5573407 (UV excision repair protein RAD23) in Aedes aegypti [A0A1S4F0L4]

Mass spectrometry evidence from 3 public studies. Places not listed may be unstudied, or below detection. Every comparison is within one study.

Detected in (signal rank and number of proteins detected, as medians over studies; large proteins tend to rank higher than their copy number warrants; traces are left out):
- larva [rank 360 of 860 (1 study)]
- testis (Aedes aegypti with Wolbachia pipientis) [rank 610 of 2400 (1 study)]
- Aag-2 cells [rank 500 of 1400 (1 study)]
- Aag-2 cells (Aedes aegypti with Chikungunya virus) [rank 510 of 1300 (1 study)]
- embryo (Aedes aegypti with Wolbachia pipientis) [rank 660 of 1000 (1 study)]